CBS domain protein (PP_0354), Pseudomonas putida

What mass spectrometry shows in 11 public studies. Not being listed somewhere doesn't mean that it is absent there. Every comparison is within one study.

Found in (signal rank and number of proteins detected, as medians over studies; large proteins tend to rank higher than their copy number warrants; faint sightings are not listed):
cultured cells: rank 940 of 1900 (10 studies, middle half 660 to 1100)

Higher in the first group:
Pseudomonas putida KT2440 wild-type strain cultures | acetate vs glucose as carbon source | 140-fold (n=3)
Pseudomonas putida KT2440 wild-type strain cultures | glucose with acetate vs glucose alone | 190-fold (n=3)
Pseudomonas putida KT2440 engineered strain 2595 | 24 h vs 8 h in deepwell plates | 18-fold (n=3)
Pseudomonas putida KT2440 engineered strain 2595 | 48 h vs 8 h in deepwell plates | 25-fold (n=3)
Pseudomonas putida KT2440 engineered strain 2595 | 24 h vs 8 h in tubes | 14-fold (n=3)
Pseudomonas putida KT2440 engineered strain 2595 | 48 h vs 8 h in tubes | 11-fold (n=3)
Pseudomonas putida KT2440 CRISPRi strains engineered for isoprenol production | CRISPRi PP_0368+PP_0751+PP_0813 vs control strain | 3.5-fold (n=3)
rhamnolipid-producing Pseudomonas putida JAG1 (KT2440 derivative) cells grown in M9 mineral medium | acetate vs glucose as sole carbon source | 140-fold (n=5)

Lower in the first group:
engineered Pseudomonas putida KT2440 strain 2162 cells | fleQ deletion vs parent strain | 2.2-fold (n=4)
Pseudomonas putida KT2440 cells | 0.5 uM PQQ vs DMSO, start-phase culture | 2.2-fold (n=4)
Pseudomonas putida KT2440 cells | 50 uM PQQ vs DMSO, start-phase culture | 2.6-fold (n=4)
genome-reduced Pseudomonas putida KT2440 SEM1.4 cells grown on acetate minimal medium | acetate-evolved clone vs parental strain, both grown in 100 mM acetate | 1.5-fold (n=4)